Title: PRKC apoptosis WT1 regulator protein (pawr), Danio rerio

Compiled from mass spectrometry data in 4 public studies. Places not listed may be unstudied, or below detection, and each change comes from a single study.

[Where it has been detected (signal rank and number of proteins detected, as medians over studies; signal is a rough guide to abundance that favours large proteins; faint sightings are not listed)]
- embryo	no. 1400 of 3800 (1 study)
- PAC2 cells	no. 2100 of 6400 (1 study)
- liver	no. 2500 of 5200 (1 study)
- atrium	no. 3700 of 5300 (1 study)

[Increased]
- zebrafish PAC2 embryonic cell line cultured cells | day 28 (late stationary phase) vs day 4 (early exponential phase) | 1.8x (n=3)
- zebrafish PAC2 embryonic cell line cultured cells | day 18 (early stationary phase) vs day 7 (mid-exponential phase) | 1.6x (n=3)